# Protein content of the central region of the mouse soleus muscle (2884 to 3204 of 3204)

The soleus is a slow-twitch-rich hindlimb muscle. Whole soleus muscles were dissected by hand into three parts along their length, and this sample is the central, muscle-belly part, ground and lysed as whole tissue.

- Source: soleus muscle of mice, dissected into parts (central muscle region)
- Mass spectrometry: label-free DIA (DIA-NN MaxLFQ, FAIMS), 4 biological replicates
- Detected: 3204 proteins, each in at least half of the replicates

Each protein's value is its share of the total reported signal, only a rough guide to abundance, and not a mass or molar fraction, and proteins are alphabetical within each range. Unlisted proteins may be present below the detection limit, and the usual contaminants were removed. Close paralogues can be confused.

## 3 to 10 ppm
- Palmitoyl-protein thioesterase ABHD10, mitochondrial (Abhd10)
- Golgi resident protein GCP60 (Acbd3)
- Cytosolic acyl coenzyme A thioester hydrolase (Acot7)
- Alkyldihydroxyacetonephosphate synthase, peroxisomal (Agps)
- Atlastin-3 (Atl3)
- Plasma membrane calcium-transporting ATPase 4 (Atp2b4)
- Carbonic anhydrase 5B, mitochondrial (Ca5b)
- Cell adhesion molecule 3 (Cadm3)
- Coiled-coil and C2 domain-containing protein 1A (Cc2d1a)
- Cdc42 effector protein 4 (Cdc42ep4)
- Cyclin-dependent kinase 13 (Cdk13)
- Cytosolic iron-sulfur assembly component 3 (Ciao3)
- Chloride channel CLIC-like protein 1 (Clcc1)
- Collagen alpha-1(XVI) chain (Col16a1)
- Inactive carboxypeptidase-like protein X2 (Cpxm2)
- Dynactin subunit 3 (Dctn3)
- DENN domain-containing protein 10 (Dennd10)
- Dipeptidase 1 (Dpep1)
- Translation initiation factor eIF2B subunit delta (Eif2b4)
- Exocyst complex component 2 (Exoc2)
- Exocyst complex component 7 (Exoc7)
- FH1/FH2 domain-containing protein 1 (Fhod1)
- Filamin A-interacting protein 1-like (Filip1l)
- Protein farnesyltransferase subunit beta (Fntb)
- Protein FRG1 (Frg1)
- Neutral alpha-glucosidase C (Ganc)
- ADP-ribosylation factor-binding protein GGA3 (Gga3)
- Golgin subfamily A member 5 (Golga5)
- Golgi-associated PDZ and coiled-coil motif-containing protein (Gopc)
- Interferon-inducible GTPase 1 (Iigp1)
- Interleukin-6 receptor subunit beta (Il6st)
- Core histone macro-H2A.2 (Macroh2a2)
- Melanoma-associated antigen D1 (Maged1)
- Serine/threonine-protein kinase MARK2 (Mark2)
- Monoglyceride lipase (Mgll)
- 55 kDa erythrocyte membrane protein (Mpp1)
- Large ribosomal subunit protein uL14m (Mrpl14)
- Cytochrome c oxidase subunit 1 (Mtco1)
- Protein O-GlcNAcase (Oga)
- Serine/threonine-protein kinase N1 (Pkn1)
- Putative phospholipase B-like 2 (Plbd2)
- Plasmalemma vesicle-associated protein (Plvap)
- Serine/threonine-protein phosphatase 2A 55 kDa regulatory subunit B delta isoform (Ppp2r2d)
- U4/U6 small nuclear ribonucleoprotein Prp4 (Prpf4)
- Receptor-type tyrosine-protein phosphatase alpha (Ptpra)
- Ras-related protein Rab-5B (Rab5b)
- Geranylgeranyl transferase type-2 subunit beta (Rabggtb)
- Ran-binding protein 9 (Ranbp9)
- Rho family-interacting cell polarization regulator 1 (Ripor1)
- Ribosome production factor 2 homolog (Rpf2)
- Ribosomal protein eL22-like 1 (Rpl22l1)
- Selenoprotein H (Selenoh)
- Splicing factor 3B subunit 5 (Sf3b5)
- Mitochondrial dicarboxylate carrier (Slc25a10)
- Protein SON (Son)
- SPARC-like protein 1 (Sparcl1)
- Serine/arginine-rich splicing factor 6 (Srsf6)
- Signal transducing adapter molecule 1 (Stam)
- Syntaxin-2 (Stx2)
- Syntaxin-7 (Stx7)
- THO complex subunit 2 (Thoc2)
- tRNA (guanine(6)-N(2))-methyltransferase THUMP3 (Thumpd3)
- Target of Myb1 membrane trafficking protein (Tom1)
- Trafficking protein particle complex subunit 11 (Trappc11)
- E3 ubiquitin-protein ligase TRIM7 (Trim7)
- TRIO and F-actin-binding protein (Triobp)
- Tetratricopeptide repeat protein 27 (Ttc27)
- Ubiquitin-associated protein 1 (Ubap1)
- Uridine 5'-monophosphate synthase (Umps)
- von Willebrand factor (Vwf)
- Zinc finger protein 22 (Znf22)

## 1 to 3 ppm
- Acetoacetyl-CoA synthetase (Aacs)
- ABC-type organic anion transporter ABCA8B (Abca8b)
- ATP-binding cassette sub-family B member 10, mitochondrial (Abcb10)
- Beta-adducin (Add2)
- Adipose-secreted signaling protein (Adissp)
- Actin filament-associated protein 1 (Afap1)
- Delta-1-pyrroline-5-carboxylate synthase (Aldh18a1)
- Aldehyde dehydrogenase X, mitochondrial (Aldh1b1)
- Aldehyde dehydrogenase family 3 member B1 (Aldh3b1)
- Anaphase-promoting complex subunit 1 (Anapc1)
- ADP-ribosylation factor 5 (Arf5)
- Rho guanine nucleotide exchange factor 10-like protein (Arhgef10l)
- Arylsulfatase B (Arsb)
- Acid ceramidase (Asah1)
- Activating signal cointegrator 1 complex subunit 3 (Ascc3)
- Dual E2 ubiquitin-conjugating enzyme/E3 ubiquitin-protein ligase BIRC6 (Birc6)
- Basic helix-loop-helix ARNT-like protein 1 (Bmal1)
- Lys-63-specific deubiquitinase BRCC36 (Brcc3)
- Protein BUD31 homolog (Bud31)
- Complement C1s-1 subcomponent (C1s1)
- Complement component C8 alpha chain (C8a)
- Guided entry of tail-anchored proteins factor CAMLG (Camlg)
- Protein CASC3 (Casc3)
- Mitochondrial potassium channel (Ccdc51)
- CDKN2A-interacting protein (Cdkn2aip)
- Centrosomal protein of 131 kDa (Cep131)
- Centrosomal protein of 170 kDa (Cep170)
- Craniofacial development protein 1 (Cfdp1)
- Serine/threonine-protein kinase ICK (Cilk1)
- Collagen alpha-1(XI) chain (Col11a1)
- Collagen alpha-1(II) chain (Col2a1)
- COMM domain-containing protein 4 (Commd4)
- COP9 signalosome complex subunit 6 (Cops6)
- Copine-1 (Cpne1)
- Protein CREG1 (Creg1)
- Rootletin (Crocc)
- Cleavage stimulation factor subunit 2 tau variant (Cstf2t)
- Lysosomal protective protein (Ctsa)
- Cytoplasmic FMR1-interacting protein 1 (Cyfip1)
- ATP-dependent DNA/RNA helicase DHX36 (Dhx36)
- Dematin (Dmtn)
- Dystrophia myotonica WD repeat-containing protein (Dmwd)
- DnaJ homolog subfamily C member 15 (Dnajc15)
- DnaJ homolog subfamily C member 16 (Dnajc16)
- Deoxyribonuclease-2-alpha (Dnase2)
- Dipeptidyl peptidase 9 (Dpp9)
- Dual specificity tyrosine-phosphorylation-regulated kinase 1A (Dyrk1a)
- Probable rRNA-processing protein EBP2 (Ebna1bp2)
- ER degradation-enhancing alpha-mannosidase-like protein 3 (Edem3)
- Peroxisomal bifunctional enzyme (Ehhadh)
- Eukaryotic translation initiation factor 4 gamma 3 (Eif4g3)
- ER membrane protein complex subunit 4 (Emc4)
- Bis(5'-adenosyl)-triphosphatase enpp4 (Enpp4)
- Transcription and mRNA export factor ENY2 (Eny2)
- Endoplasmic reticulum lectin 1 (Erlec1)
- Erlin-2 (Erlin2)
- Exocyst complex component 8 (Exoc8)
- Exosome complex component RRP43 (Exosc8)
- Constitutive coactivator of PPAR-gamma-like protein 2 (Fam120c)
- F-BAR domain only protein 2 (Fcho2)
- Tyrosine-protein kinase Fer (Fer)
- Cyclin-G-associated kinase (Gak)
- GTPase-activating protein and VPS9 domain-containing protein 1 (Gapvd1)
- Lysosomal acid glucosylceramidase (Gba1)
- Cytokine-like nuclear factor N-PAC (Glyr1)
- Guanine nucleotide-binding protein-like 3 (Gnl3)
- GON-4-like protein (Gon4l)
- Beta-glucuronidase (Gusb)
- H-2 class I histocompatibility antigen, K-B alpha chain (H2-K1)
- H-2 class I histocompatibility antigen, Q10 alpha chain (H2-Q10)
- GDH/6PGL endoplasmic bifunctional protein (H6pd)
- 2-hydroxyacyl-CoA lyase 1 (Hacl1)
- Hematopoietic lineage cell-specific protein (Hcls1)
- E3 ubiquitin-protein ligase HECTD1 (Hectd1)
- Huntingtin-interacting protein 1-related protein (Hip1r)
- Heterogeneous nuclear ribonucleoprotein L-like (Hnrnpll)
- Very-long-chain 3-oxoacyl-CoA reductase (Hsd17b12)
- Importin-7 (Ipo7)
- Iron-responsive element-binding protein 2 (Ireb2)
- Integrin beta-5 (Itgb5)
- Inter-alpha-trypsin inhibitor heavy chain H1 (Itih1)
- Kinesin-like protein KIF16B (Kif16b)
- Kinesin-like protein KIF2A (Kif2a)
- Kelch-like protein 31 (Klhl31)
- Galectin-3 (Lgals3)
- Legumain (Lgmn)
- DNA ligase 3 (Lig3)
- Beta-mannosidase (Manba)
- Amine oxidase [flavin-containing] A (Maoa)
- Dual specificity mitogen-activated protein kinase kinase 1 (Map2k1)
- Mannan-binding lectin serine protease 2 (Masp2)
- Methionine adenosyltransferase 2 subunit beta (Mat2b)
- Mini-chromosome maintenance complex-binding protein (Mcmbp)
- Microfibrillar-associated protein 1A (Mfap1a/Mfap1b)
- Microfibril-associated glycoprotein 4 (Mfap4)
- Migration and invasion enhancer 1 (Mien1)
- MOB kinase activator 1B (Mob1b/Mob1a)
- Multiple PDZ domain protein (Mpdz)
- Myelin expression factor 2 (Myef2)
- NEDD8-activating enzyme E1 regulatory subunit (Nae1)
- Nuclear receptor corepressor 2 (Ncor2)
- Nuclear factor of activated T-cells, cytoplasmic 1 (Nfatc1)
- Peptide-N(4)-(N-acetyl-beta-glucosaminyl)asparagine amidase (Ngly1)
- N-acetylneuraminate lyase (Npl)
- Nucleobindin-2 (Nucb2)
- Nucleoporin Nup37 (Nup37)
- Nuclear pore glycoprotein p62 (Nup62)
- Nuclear RNA export factor 1 (Nxf1)
- Protein OS-9 (Os9)
- Oxysterol-binding protein-related protein 8 (Osbpl8)
- tRNA N6-adenosine threonylcarbamoyltransferase (Osgep)
- OTU domain-containing protein 4 (Otud4)
- Phosphofurin acidic cluster sorting protein 2 (Pacs2)
- Programmed cell death protein 10 (Pdcd10)
- 2',5'-phosphodiesterase 12 (Pde12)
- Protein disulfide-isomerase A5 (Pdia5)
- Peroxisomal membrane protein 11B (Pex11b)
- Glucose 1,6-bisphosphate synthase (Pgm2l1)
- Polyhomeotic-like protein 3 (Phc3)
- Peptidase inhibitor 16 (Pi16)
- Phosphatidylinositol 3-kinase catalytic subunit type 3 (Pik3c3)
- Phosphoinositide 3-kinase regulatory subunit 4 (Pik3r4)
- 1-phosphatidylinositol 4,5-bisphosphate phosphodiesterase delta-1 (Plcd1)
- Perilipin-2 (Plin2)
- Phospholipid phosphatase 1 (Plpp1)
- Protein PML (Pml)
- Patatin-like phospholipase domain-containing protein 7 (Pnpla7)
- Pyridoxine-5'-phosphate oxidase (Pnpo)
- Peptidyl-prolyl cis-trans isomerase E (Ppie)
- cAMP-dependent protein kinase type II-beta regulatory subunit (Prkar2b)
- Phosphoserine aminotransferase (Psat1)
- Tyrosine-protein phosphatase non-receptor type 1 (Ptpn1)
- Pumilio homolog 1 (Pum1)
- Pyrroline-5-carboxylate reductase 2 (Pycr2)
- Rab5 GDP/GTP exchange factor (Rabgef1)
- DNA repair protein RAD50 (Rad50)
- Ankycorbin (Rai14)
- Ras association domain-containing protein 8 (Rassf8)
- RNA-binding protein 10 (Rbm10)
- RNA-binding protein 42 (Rbm42)
- Transcription factor p65 (Rela)
- GTP-binding protein Rit1 (Rit1)
- RNA polymerase II-associated protein 3 (Rpap3)
- Dolichyl-diphosphooligosaccharide--protein glycosyltransferase subunit 2 (Rpn2)
- Ras-related GTP-binding protein C (Rragc)
- RWD domain-containing protein 1 (Rwdd1)
- Signal peptidase complex catalytic subunit SEC11A (Sec11a)
- Septin-5 (Septin5)
- Serine protease inhibitor A3N (Serpina3n)
- Serpin B8 (Serpinb8)
- Splicing factor 3B subunit 3 (Sf3b3)
- SH3 and multiple ankyrin repeat domains protein 3 (Shank3)
- Nucleotide exchange factor SIL1 (Sil1)
- Choline transporter-like protein 1 (Slc44a1)
- Cyclic GMP-AMP phosphodiesterase SMPDL3A (Smpdl3a)
- Synaptosomal-associated protein 23 (Snap23)
- Small nuclear ribonucleoprotein Sm D3 (Snrpd3)
- Signal peptidase complex subunit 2 (Spcs2)
- Spermidine synthase (Srm)
- Signal transducer and activator of transcription 1 (Stat1)
- Serine/threonine-protein kinase 3 (Stk3)
- Serine/threonine-protein kinase 38 (Stk38)
- SUN domain-containing protein 1 (Sun1)
- Nesprin-2 (Syne2)
- Serine/threonine-protein kinase TAO3 (Taok3)
- Tapasin (Tapbp)
- Transforming growth factor beta-1-induced transcript 1 protein (Tgfb1i1)
- Acyl-coenzyme A thioesterase THEM4 (Them4)
- THO complex subunit 1 (Thoc1)
- Transmembrane 9 superfamily member 2 (Tm9sf2)
- Protein O-mannosyl-transferase TMTC3 (Tmtc3)
- Traf2 and NCK-interacting protein kinase (Tnik)
- Mitochondrial import receptor subunit TOM40B (Tomm40l)
- Apoptosis-stimulating of p53 protein 2 (Tp53bp2)
- Trafficking protein particle complex subunit 3 (Trappc3)
- Trafficking protein particle complex subunit 6B (Trappc6b)
- Tripartite motif-containing protein 16 (Trim16)
- Ubiquilin-2 (Ubqln2)
- Nucleolar transcription factor 1 (Ubtf)
- Spermatogenesis-defective protein 39 homolog (Vipas39)
- Vacuole membrane protein 1 (Vmp1)
- Vacuolar protein sorting-associated protein 26B (Vps26b)
- Vacuolar protein sorting-associated protein 33B (Vps33b)
- Vam6/Vps39-like protein (Vps39)
- Vacuolar protein sorting-associated protein 41 homolog (Vps41)
- WD repeat-containing protein 37 (Wdr37)
- WD repeat-containing protein 5 (Wdr5)
- X-ray repair cross-complementing protein 5 (Xrcc5)
- X-ray repair cross-complementing protein 6 (Xrcc6)
- Zinc finger and BTB domain-containing protein 7A (Zbtb7a)
- Zinc finger CCCH domain-containing protein 14 (Zc3h14)
- Zinc finger CCCH-type antiviral protein 1 (Zc3hav1)
- Zinc finger protein 638 (Znf638)

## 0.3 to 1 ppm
- Monoacylglycerol lipase ABHD6 (Abhd6)
- A-kinase anchor protein 8 (Akap8)
- Calcium channel flower homolog (Cacfd1)
- Peripheral plasma membrane protein CASK (Cask)
- Hsp90 co-chaperone Cdc37-like 1 (Cdc37l1)
- Phosphatidate cytidylyltransferase 2 (Cds2)
- Metal transporter CNNM3 (Cnnm3)
- Procollagen galactosyltransferase 1 (Colgalt1)
- Coatomer subunit zeta-1 (Copz1)
- Complement component receptor 1-like protein (Cr1l)
- Crk-like protein (Crkl)
- Cartilage-associated protein (Crtap)
- Homeobox protein cut-like 1 (Cux1)
- Dedicator of cytokinesis protein 1 (Dock1)
- Zinc finger protein ubi-d4 (Dpf2)
- Band 4.1-like protein 1 (Epb41l1)
- ERO1-like protein alpha (Ero1a)
- Glutamine--fructose-6-phosphate aminotransferase [isomerizing] 1 (Gfpt1)
- GMP reductase 2 (Gmpr2)
- Guanine nucleotide-binding protein G(o) subunit alpha (Gnao1)
- Glycerol-3-phosphate acyltransferase 3 (Gpat3)
- Interferon-related developmental regulator 1 (Ifrd1)
- Protein ILRUN (Ilrun)
- Kin of IRRE-like protein 1 (Kirrel1)
- Inner nuclear membrane protein Man1 (Lemd3)
- Latent-transforming growth factor beta-binding protein 1 (Ltbp1)
- Cell growth-regulating nucleolar protein (Lyar)
- Methyl-CpG-binding domain protein 2 (Mbd2)
- Protein MON2 homolog (Mon2)
- Motile sperm domain-containing protein 2 (Mospd2)
- C-type mannose receptor 2 (Mrc2)
- Myocardial zonula adherens protein (Myzap)
- NudC domain-containing protein 1 (Nudcd1)
- Nuclear pore complex protein Nup155 (Nup155)
- Nucleoporin p58/p45 (Nup58)
- Sister chromatid cohesion protein PDS5 homolog A (Pds5a)
- ATP-dependent 6-phosphofructokinase, liver type (Pfkl)
- D-3-phosphoglycerate dehydrogenase (Phgdh)
- Phostensin (Ppp1r18)
- Pre-mRNA-splicing factor 18 (Prpf18)
- Paired mesoderm homeobox protein 1 (Prrx1)
- RNA-binding protein Ro60 (RO60)
- RRP15-like protein (Rrp15)
- Nucleoporin SEH1 (Seh1l)
- Solute carrier family 12 member 7 (Slc12a7)
- Sodium/hydrogen exchanger 1 (Slc9a1)
- SWI/SNF-related matrix-associated actin-dependent regulator of chromatin subfamily A member 2 (Smarca2)
- Sphingomyelin phosphodiesterase (Smpd1)
- Sortilin-related receptor (Sorl1)
- TGF-beta-activated kinase 1 and MAP3K7-binding protein 2 (Tab2)
- Transmembrane protein 87A (Tmem87a)
- Tubulin beta-1 chain (Tubb1)
- (E3-independent) E2 ubiquitin-conjugating enzyme UBE2O (Ube2o)
- Ufm1-specific protease 2 (Ufsp2)
- Intermembrane lipid transfer protein VPS13A (Vps13a)
- Zinc finger E-box-binding homeobox 2 (Zeb2)

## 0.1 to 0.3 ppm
- 3-ketoacyl-CoA thiolase A, peroxisomal (Acaa1a)